Protein content of mock-infected human A549 lung epithelial cells [1-442 of 9293]

A549 is a human lung adenocarcinoma line with alveolar epithelial features that is widely used to model respiratory virus infection. These cells went through the same handling as the influenza-infected cells, including a one-hour incubation in serum-free medium with trypsin, but received no virus. Whole-cell lysates were measured by label-free data-independent acquisition mass spectrometry.

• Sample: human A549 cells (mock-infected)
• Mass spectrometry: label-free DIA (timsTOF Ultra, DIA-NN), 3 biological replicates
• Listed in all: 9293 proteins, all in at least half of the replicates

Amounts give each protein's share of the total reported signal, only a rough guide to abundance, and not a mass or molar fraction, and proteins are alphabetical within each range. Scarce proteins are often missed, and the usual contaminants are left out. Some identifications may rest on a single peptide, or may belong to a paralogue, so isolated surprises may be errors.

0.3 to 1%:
• ACTG1
• ALDH1A1
• ANXA2
• EEF1A1/EEF1A1P5
• ENO1
• G6PD
• H4C1
• HSPD1
• KRT18
• KRT8
• LDHA
• PFN1
• PGK1
• PKM
• PPIA
• PRDX4
• RAN
• RPS27A
• RPS3
• S100A6
• TKT
• TUBA1C
• TXN
• VIM

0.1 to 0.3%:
• ACLY
• ACTA2
• ACTN4
• AGR2
• AHCY
• AHNAK
• AHNAK2
• AKR1B1
• AKR1B10
• AKR1C3
• ALDH3A1
• ALDOA
• ANXA1
• ANXA4
• ANXA5
• ARF1
• ARF4
• ARF5
• ARHGDIA
• ATP5F1A
• ATP5F1B
• BLVRB
• CALM1/CALM2/CALM3
• CALR
• CANX
• CCT4
• CCT8
• CD44
• CFL1
• CLTC
• COX4I1
• CTSB
• CTSD
• CYB5R4
• DPYSL2
• DSTN
• EEF1G
• EEF2
• EIF4A1
• EIF5A
• ERP29
• EZR
• FKBP1A
• FLNA
• FUS
• GAPDH
• GPI
• GSTP1
• H1-2
• H1-5
• H2AC20/H2AC18
• H2BC26
• H2BC5
• HINT1
• HNRNPA1
• HNRNPA2B1
• HNRNPH1
• HNRNPK
• HNRNPU
• HSP90AA1
• HSP90AB1
• HSP90B1
• HSPA1A/HSPA1B
• HSPA5
• HSPA8
• HSPA9
• HSPB1
• HSPE1
• IDH1
• KRT19
• KRT7
• LASP1
• LDHB
• LGALS1
• LMNA
• MDH1
• MDH2
• MSN
• MYH9
• MYL3
• NACA
• NCL
• NME1
• NME2P1
• NPM1
• NQO1
• NUDC
• P4HB
• PARK7
• PDIA3
• PDIA6
• PGAM1
• PGD
• PHB2
• PLEC
• PPIB
• PRDX1
• PRDX5
• PRDX6
• RAB15
• REEP5
• RPL10
• RPL10A
• RPL13
• RPL15
• RPL17
• RPL18
• RPL19
• RPL23A
• RPL27A
• RPL3
• RPL31
• RPL34
• RPL4
• RPL6
• RPL7
• RPLP0
• RPLP2
• RPS12
• RPS13
• RPS14
• RPS15A
• RPS16
• RPS19
• RPS2
• RPS20
• RPS21
• RPS25
• RPS3A
• RPS4X
• RPS6
• RPS7
• RPS8
• RPS9
• RRBP1
• S100A11
• S100A4
• SET
• SFN
• SFPQ
• SLC25A5
• SLC3A2
• STIP1
• TALDO1
• TPI1
• TPM1
• TUBA4A
• TUBB
• TUBB4A
• TUBB4B
• TXNRD1
• UBA1
• UGDH
• VCP
• VDAC2
• YWHAB
• YWHAE
• YWHAG
• YWHAQ
• YWHAZ

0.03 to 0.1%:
• AARS1
• ACTN1
• ACTR2
• AHSA1
• AKR1A1
• AKR1C2
• ALDH2
• ANP32A
• ANP32B
• AP2B1
• ASPH
• ATIC
• ATP2A2
• ATP5F1D
• ATP5MK
• ATP5PD
• ATP5PO
• BAX
• BCAP31
• C1QBP
• CAND1
• CAP1
• CAPNS1
• CAPZB
• CAV1
• CCT2
• CCT3
• CCT5
• CCT6A
• CCT6B
• CCT7
• CD63
• CHCHD3
• CKAP4
• CLIC1
• CLTA
• CNPY2
• COTL1
• COX5A
• COX5B
• CRYZ
• CS
• CSTB
• CTTN
• DBI
• DDX17
• DDX39B
• DDX3X
• DDX5
• DHX15
• DHX9
• DLD
• DYNC1H1
• DYNLL1
• ECH1
• EEF1B2
• EEF1D
• EIF1AX
• EIF2S1
• EIF3G
• EIF4H
• ELOC
• EPHX1
• EPRS1
• ERH
• ETFA
• ETFB
• EWSR1
• FABP5
• FASN
• FBL
• FKBP3
• FKBP4
• FLNB
• FSCN1
• GANAB
• GDI2
• GIPC1
• GLRX3
• GLS
• GLUD1
• GOT2
• GSR
• GSTO1
• H2AZ1/H2AZ2
• H3-7
• H3C1/H3-3A/H3C15
• HADHB
• HDGF
• HMGA1
• HMGB2
• HNRNPA3
• HNRNPC
• HNRNPD
• HNRNPDL
• HNRNPF
• HNRNPH3
• HNRNPL
• HNRNPM
• HNRNPR
• HSPA4
• ILF3
• IMPDH2
• IQGAP1
• ITGB1
• KHSRP
• KPNB1
• KYNU
• LAMP2
• LMAN2
• LRPPRC
• LTA4H
• MAP1B
• MAP4
• MAPRE1
• MCM4
• MGST1
• MT-CO2
• MTHFD1
• MTPN
• MYL12B
• MYL6
• MYO1C
• NAP1L1
• NASP
• NCKAP1
• NONO
• NPEPPS
• NSFL1C
• NUCKS1
• NUTF2
• OLA1
• PA2G4
• PABPC1
• PAICS
• PCBD1
• PCNA
• PDCD6IP
• PDIA4
• PEBP1
• PFKP
• PGRMC1
• PHB1
• PLS3
• PON2
• PPP2R1A
• PRDX3
• PRKCSH
• PRKDC
• PSMA1
• PSMA6
• PSMA7
• PSMB1
• PSMB3
• PSMC3
• PSMC5
• PSME1
• PSME2
• PTBP1
• PTGES3
• PTGR1
• PTMA
• PYGB
• RAB10
• RAB11B
• RAB1A
• RAB5C
• RAC1
• RACK1
• RANBP1
• RAP1A
• RBBP7
• RBMX
• RCN1
• RDX
• RHOA
• RNF20
• RNH1
• RPL11
• RPL12
• RPL13A
• RPL18A
• RPL22
• RPL23
• RPL24
• RPL26
• RPL28
• RPL30
• RPL35A
• RPL5
• RPL7A
• RPL8
• RPLP1
• RPN1
• RPS10
• RPS11
• RPS15
• RPS18
• RPS23
• RPS24
• RPS27
• RPS27L
• RPS28
• RPSA
• RSL1D1
• S100A10
• S100A13
• SAE1
• SEC61B
• SERPINH1
• SLC16A3
• SLC25A3
• SLC25A4
• SND1
• SNRNP70
• SNRPB2
• SNRPD2
• SNRPD3
• SOD1
• SPTBN1
• SRSF1
• SRSF2
• SRSF6
• SRSF7
• SSB
• SSBP1
• ST13
• STMN1
• STMN2
• SUB1
• SUMO1
• SUMO2
• SYNCRIP
• TAGLN2
• TARDBP
• TBCB
• TCP1
• TFG
• TGM2
• TMED10
• TMED2
• TPM3
• TPM4
• TRAP1
• TRIM28
• TUBB6
• TUFM
• TXNDC17
• UBA2
• UBE2N
• VAT1
• VCL
• VDAC1
• WDR1
• XRCC5
• XRCC6
• YBX3
• YWHAH

Besides the usual glycolytic enzymes, chaperones, ribosomal proteins and the epithelial keratins KRT8 and KRT18, aldehyde dehydrogenase ALDH1A1 and several NRF2 target enzymes rank highly: AKR1B10, AKR1B1, NQO1, G6PD, PGD and TKT. This fits the constitutively active NRF2 antioxidant programme that A549 cells are known for. Vimentin is also abundant, as is common in cultured carcinoma lines.